# TG 17:2_34:3

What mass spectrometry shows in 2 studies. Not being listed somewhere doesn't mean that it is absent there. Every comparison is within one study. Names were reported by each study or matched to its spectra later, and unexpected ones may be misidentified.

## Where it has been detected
- blood plasma (Homo sapiens) | 1 study
- blood plasma (Mus musculus) | 1 study

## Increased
- long-chain triglyceride ketogenic diet vs control diet [plasma of mice bearing A375 human melanoma xenografts]: 2.7x (n=11)
- LCT-MCT ketogenic diet vs control diet [plasma of mice bearing A375 human melanoma xenografts]: 1.9x (n=10)
- long-chain triglyceride ketogenic diet vs control diet [plasma of mice bearing WM3000 human melanoma xenografts]: 4.1x (n=12)
- LCT-MCT ketogenic diet vs control diet [plasma of mice bearing WM3000 human melanoma xenografts]: 3x (n=12)
- long-chain triglyceride ketogenic diet vs control diet [plasma of mice bearing WM47 human melanoma xenografts]: 4.9x (n=7)